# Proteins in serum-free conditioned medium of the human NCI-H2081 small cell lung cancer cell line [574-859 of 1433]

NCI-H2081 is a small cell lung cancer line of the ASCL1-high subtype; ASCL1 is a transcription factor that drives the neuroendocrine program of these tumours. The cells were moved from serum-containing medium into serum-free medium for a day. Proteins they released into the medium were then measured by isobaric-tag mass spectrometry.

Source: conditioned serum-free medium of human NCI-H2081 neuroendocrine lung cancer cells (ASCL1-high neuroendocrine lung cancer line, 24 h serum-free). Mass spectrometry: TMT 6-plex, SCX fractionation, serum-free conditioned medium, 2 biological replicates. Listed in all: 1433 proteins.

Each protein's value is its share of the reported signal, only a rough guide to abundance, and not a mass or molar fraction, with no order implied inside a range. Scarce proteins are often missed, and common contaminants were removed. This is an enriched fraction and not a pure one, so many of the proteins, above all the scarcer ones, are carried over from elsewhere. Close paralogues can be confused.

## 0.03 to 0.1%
Gene name	Protein
AASDHPPT	L-aminoadipate-semialdehyde dehydrogenase-phosphopantetheinyl transferase
ADAM22	Disintegrin and metalloproteinase domain-containing protein 22
ADH5	Alcohol dehydrogenase class-3
AIMP1	Aminoacyl tRNA synthase complex-interacting multifunctional protein 1
AK1	Adenylate kinase isoenzyme 1
ARD1A	N-terminal acetyltransferase complex ARD1 subunit homolog A
ARL3	ADP-ribosylation factor-like protein 3
ARPC2	Actin-related protein 2/3 complex subunit 2
ARPC4/TTLL3	Actin-related protein 2/3 complex subunit 4
ASRGL1	Isoaspartyl peptidase/L-asparaginase
ATP6V1E1	V-type proton ATPase subunit E 1
ATP6V1G1	V-type proton ATPase subunit G 1
B3GAT3	Galactosylgalactosylxylosylprotein 3-beta-glucuronosyltransferase 3
BASP1	Brain acid soluble protein 1
BGN	Biglycan
BZW1	eIF5-mimic protein 2
C11orf58	Small acidic protein
C1orf123	UPF0587 protein C1orf123
C1orf128	UPF0424 protein C1orf128
C1R	Complement C1r subcomponent
C4A	Complement C4-A
C9orf64	UPF0553 protein C9orf64
CAB39	Calcium-binding protein 39
CADM4	Cell adhesion molecule 4
CALM1/CALM3/CALM2	Calmodulin-1
CAPNS1	Calpain small subunit 1
CAPZA1	F-actin-capping protein subunit alpha-1
CAPZA2	F-actin-capping protein subunit alpha-2
CAST	Calpastatin
CBX3	Chromobox protein homolog 3
CDH6	Cadherin-6
CFI	Complement factor I
CHD4	Chromodomain-helicase-DNA-binding protein 4
CHM	Rab proteins geranylgeranyltransferase component A 1
CHMP1A	Charged multivesicular body protein 1a
CHMP1B	Charged multivesicular body protein 1b
CHMP4B	Charged multivesicular body protein 4b
CHORDC1	Cysteine and histidine-rich domain-containing protein 1
CLTA	Clathrin light chain A
CMPK1	UMP-CMP kinase
COL1A1	Collagen alpha-1(I) chain
COL1A2	Collagen alpha-2(I) chain
COMP	Cartilage oligomeric matrix protein
COPB2	Coatomer subunit beta'
COPE	Coatomer subunit epsilon
CPSF6	Cleavage and polyadenylation specificity factor subunit 6
CRIP2	Cysteine-rich protein 2
CRK	Adapter molecule crk
CTNNB1	Catenin beta-1
CTSA	Lysosomal protective protein
CTSF	Cathepsin F
CTTN	Src substrate cortactin
CXADR	Coxsackievirus and adenovirus receptor
DCTN1	Dynactin subunit 1
DDAH1	N(G),N(G)-dimethylarginine dimethylaminohydrolase 1
DDX1	ATP-dependent RNA helicase DDX1
DDX5	Probable ATP-dependent RNA helicase DDX5
DHPS	Deoxyhypusine synthase
DLD	Dihydrolipoyl dehydrogenase, mitochondrial
DNAJA2	DnaJ homolog subfamily A member 2
DPP7	Dipeptidyl peptidase 2
DTYMK	Thymidylate kinase
DYNLL2	Dynein light chain 2, cytoplasmic
EEF1B2	Elongation factor 1-beta
EFHD2	EF-hand domain-containing protein D2
EIF3F	Eukaryotic translation initiation factor 3 subunit F
EIF3G	Eukaryotic translation initiation factor 3 subunit G
EIF3H	Eukaryotic translation initiation factor 3 subunit H
EIF3I	Eukaryotic translation initiation factor 3 subunit I
EIF5	Eukaryotic translation initiation factor 5
ENO3	Beta-enolase
EPDR1	Mammalian ependymin-related protein 1
ERO1LB	ERO1-like protein beta
ETF1	Eukaryotic peptide chain release factor subunit 1
FAF1	FAS-associated factor 1
FAM49B	Protein FAM49B
FAM50A	Protein FAM50A
FARSA	Phenylalanine--tRNA ligase alpha subunit
FARSB	Phenylalanine--tRNA ligase beta subunit
FAU	Ubiquitin-like FUBI-ribosomal protein eS30 fusion protein
FGF9	Fibroblast growth factor 9
GALNT2	Polypeptide N-acetylgalactosaminyltransferase 2
GALNT7	N-acetylgalactosaminyltransferase 7
GART	Trifunctional purine biosynthetic protein adenosine-3
GLRX3	Glutaredoxin-3
GMPS	GMP synthase [glutamine-hydrolyzing]
GPR56	G-protein coupled receptor 56
GRWD1	Glutamate-rich WD repeat-containing protein 1
GSPT1	Eukaryotic peptide chain release factor GTP-binding subunit ERF3A
GTF2F1	General transcription factor IIF subunit 1
GYG1	Glycogenin-1
H2AFV	Histone H2A.V
HCFC1	Host cell factor 1
HDAC2	Histone deacetylase 2
HDGF2	Hepatoma-derived growth factor-related protein 2
HDGFRP3	Hepatoma-derived growth factor-related protein 3
HIST1H1E	Histone H1.4
HIST2H3D	Histone H3.2
HNRNPA3	Heterogeneous nuclear ribonucleoprotein A3
HNRNPF	Heterogeneous nuclear ribonucleoprotein F
HNRNPM	Heterogeneous nuclear ribonucleoprotein M
IDH2	Isocitrate dehydrogenase [NADP], mitochondrial
IGSF8	Immunoglobulin superfamily member 8
ILF2	Interleukin enhancer-binding factor 2
INHBB	Inhibin beta B chain
IPI:IPI00014177.3	Septin-2
IPO9	Importin-9
ITGB1	Integrin beta-1
KIAA1598	Shootin-1
KLHL24	Kelch-like protein 24
KPNA2	Importin subunit alpha-1
KPNA4	Importin subunit alpha-3
LAP3	Cytosol aminopeptidase
LIMA1	LIM domain and actin-binding protein 1
LMAN2	Vesicular integral-membrane protein VIP36
LRRC47	Leucine-rich repeat-containing protein 47
LSR	Lipolysis-stimulated lipoprotein receptor
MACF1	Microtubule-actin cross-linking factor 1, isoforms 1/2/3/5
MANEAL	Glycoprotein endo-alpha-1,2-mannosidase-like protein
MANF	Mesencephalic astrocyte-derived neurotrophic factor
MAP4	Microtubule-associated protein 4
MAPT	Microtubule-associated protein tau
MATR3	Matrin-3
MFAP4	Microfibril-associated glycoprotein 4
MLLT4	Afadin
MMP10	Stromelysin-2
MYL6/MYL6B	Myosin light polypeptide 6
NACA	Nascent polypeptide-associated complex subunit alpha
NAPA	Alpha-soluble NSF attachment protein
NCSTN	Nicastrin
NPLOC4	Nuclear protein localization protein 4 homolog
NRP1	Neuropilin-1
NUDT21	Cleavage and polyadenylation specificity factor subunit 5
NUTF2	Nuclear transport factor 2
PCDHB3	Protocadherin beta-3
PDCD5	Programmed cell death protein 5
PDCD6	Programmed cell death protein 6
PDLIM1	PDZ and LIM domain protein 1
PEPD	Xaa-Pro dipeptidase
PFDN2	Prefoldin subunit 2
PFN2	Profilin-2
PGM1	Phosphoglucomutase-1
PHGDH	D-3-phosphoglycerate dehydrogenase
PLS1	Plastin-1
PLXNB2	Plexin-B2
POLR2G	DNA-directed RNA polymerase II subunit RPB7
PPID	Peptidyl-prolyl cis-trans isomerase D
PPP1CB	Serine/threonine-protein phosphatase PP1-beta catalytic subunit
PPP2R4	Serine/threonine-protein phosphatase 2A regulatory subunit B'
PPT1	Palmitoyl-protein thioesterase 1
PRDX3	Thioredoxin-dependent peroxide reductase, mitochondrial
PRDX4	Peroxiredoxin-4
PRDX5	Peroxiredoxin-5, mitochondrial
PRKAR2A	cAMP-dependent protein kinase type II-alpha regulatory subunit
PRPS1	Ribose-phosphate pyrophosphokinase 1
PSMA2	Proteasome subunit alpha type-2
PSMB1	Proteasome subunit beta type-1
PSMB5	Proteasome subunit beta type-5
PSMB7	Proteasome subunit beta type-7
PSMC3	26S proteasome regulatory subunit 6A
PSMC6	26S proteasome regulatory subunit 10B
PSME2	Proteasome activator complex subunit 2
PSME3	Proteasome activator complex subunit 3
PSPC1	Paraspeckle component 1
PSPH	Phosphoserine phosphatase
PTGES3	Prostaglandin E synthase 3
PTPRK	Receptor-type tyrosine-protein phosphatase kappa
PTPRS	Receptor-type tyrosine-protein phosphatase S
QSOX1	Sulfhydryl oxidase 1
QSOX2	Sulfhydryl oxidase 2
RAB11B	Ras-related protein Rab-11B
RAC1	Ras-related C3 botulinum toxin substrate 1
RANBP1	Ran-specific GTPase-activating protein
RANGAP1	Ran GTPase-activating protein 1
RBM8A	RNA-binding protein 8A
REXO2	Oligoribonuclease, mitochondrial
RNH1	Ribonuclease inhibitor
RPA2	Replication protein A 32 kDa subunit
RPL15	Large ribosomal subunit protein eL15
RPL19	Large ribosomal subunit protein eL19
RPL21	Large ribosomal subunit protein eL21
RPL27	Large ribosomal subunit protein eL27
RPL28	Large ribosomal subunit protein eL28
RPL30	Large ribosomal subunit protein eL30
RPL35	Large ribosomal subunit protein uL29
RPL35A	Large ribosomal subunit protein eL33
RPL36	Large ribosomal subunit protein eL36
RPL6	Large ribosomal subunit protein eL6
RPL7A	Large ribosomal subunit protein eL8
RPS11	Small ribosomal subunit protein uS17
RPS14	Small ribosomal subunit protein uS11
RPS23	Small ribosomal subunit protein uS12
SCRN1	Secernin-1
SEMA4B	Semaphorin-4B
SF3B14	Pre-mRNA branch site protein p14
SFRS2	Splicing factor, arginine/serine-rich 2
SFRS4	Splicing factor, arginine/serine-rich 4
SHMT2	Serine hydroxymethyltransferase, mitochondrial
SLC9A3R1	Na(+)/H(+) exchange regulatory cofactor NHE-RF1
SLITRK6	SLIT and NTRK-like protein 6
SMC3	Structural maintenance of chromosomes protein 3
SNRPA1	U2 small nuclear ribonucleoprotein A'
SNRPD3	Small nuclear ribonucleoprotein Sm D3
SNRPF	Small nuclear ribonucleoprotein F
SNRPG	Small nuclear ribonucleoprotein G
SOD1	Superoxide dismutase [Cu-Zn]
SRP14	Signal recognition particle 14 kDa protein
SUGT1	Protein SGT1 homolog
SUMO2	Small ubiquitin-related modifier 2
TBCA	Tubulin-specific chaperone A
TCEA1	Transcription elongation factor A protein 1
TCOF1	Treacle protein
TFG	Protein TFG
THRAP3	Thyroid hormone receptor-associated protein 3
TIPRL	TIP41-like protein
TMEM132A	Transmembrane protein 132A
TOMM70A	Mitochondrial import receptor subunit TOM70
TSN	Translin
TWF2	Twinfilin-2
TXN	Thioredoxin
TXNL1	Thioredoxin-like protein 1
UBE2M	NEDD8-conjugating enzyme Ubc12
UBE2V1	Ubiquitin-conjugating enzyme E2 variant 1
UFD1L	Ubiquitin fusion degradation protein 1 homolog
UGP2	UTP--glucose-1-phosphate uridylyltransferase
USP5	Ubiquitin carboxyl-terminal hydrolase 5
VAPA	Vesicle-associated membrane protein-associated protein A
YKT6	Synaptobrevin homolog YKT6

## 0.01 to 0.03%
Symbol	Name
ACOT7	Cytosolic acyl coenzyme A thioester hydrolase
AP1B1	AP-1 complex subunit beta-1
BTD	Biotinidase
C12orf10	UPF0160 protein MYG1, mitochondrial
CARS	cysteinyl-tRNA synthetase isoform c
CCDC72	Coiled-coil domain-containing protein 72
CDV3	Protein CDV3 homolog
CHMP2A	Charged multivesicular body protein 2a
CIAPIN1	Anamorsin
CNN3	Calponin-3
COL22A1	Collagen alpha-1(XXII) chain
COL3A1	Collagen alpha-1(III) chain
COPS4	COP9 signalosome complex subunit 4
CRKL	Crk-like protein
DBNL	Drebrin-like protein
DIRAS3	GTP-binding protein Di-Ras3
ECM1	Extracellular matrix protein 1
EFTUD2	116 kDa U5 small nuclear ribonucleoprotein component
EIF3CL/EIF3C	Eukaryotic translation initiation factor 3 subunit C-like protein
FAM3B	Protein FAM3B
FAT1	Protocadherin Fat 1
FKBP1A	Peptidyl-prolyl cis-trans isomerase FKBP1A
GAS6	Growth arrest-specific protein 6
GBA	cDNA FLJ56157, highly similar to Glucosylceramidase
GPC1	Glypican-1
HNRPDL	Heterogeneous nuclear ribonucleoprotein D-like
IGBP1	Immunoglobulin-binding protein 1
IPI:IPI00019591.2	cDNA FLJ55673, highly similar to Complement factor B
LOC650157	similar to peptidyl-Pro cis trans isomerase
LY6G5B/CSNK2B	Lymphocyte antigen 6 complex locus protein G5b
MAPK1	Mitogen-activated protein kinase 1
NANS	N-acetylneuraminate-9-phosphate synthase
PFDN6	Prefoldin subunit 6
PLCB4	1-phosphatidylinositol 4,5-bisphosphate phosphodiesterase beta-4
PPP2R2A	Serine/threonine-protein phosphatase 2A 55 kDa regulatory subunit B alpha isoform
PSMD13	26S proteasome non-ATPase regulatory subunit 13
RBM12/CPNE1	RNA-binding protein 12
RPL31	Large ribosomal subunit protein eL31
RPL34	Large ribosomal subunit protein eL34
RPL38	Large ribosomal subunit protein eL38
SCPEP1	Retinoid-inducible serine carboxypeptidase
SDK1	Protein sidekick-1
SERPINE2	Glia-derived nexin
SFRS6	Splicing factor, arginine/serine-rich 6
SGCE	Epsilon-sarcoglycan
SGTA	Small glutamine-rich tetratricopeptide repeat-containing protein alpha
SNRPA	U1 small nuclear ribonucleoprotein A
ST14	Suppressor of tumorigenicity 14 protein
SUPT16H	FACT complex subunit SPT16
TLL1	Tolloid-like protein 1
TMOD2	Tropomodulin-2
TPD52L2	Tumor protein D54
TSG101	Tumor susceptibility gene 101 protein
UBFD1	Ubiquitin domain-containing protein UBFD1
VAT1	Synaptic vesicle membrane protein VAT-1 homolog
WBP2	WW domain-binding protein 2
YWHAH	14-3-3 protein eta
ZNF207	BUB3-interacting and GLEBS motif-containing protein ZNF207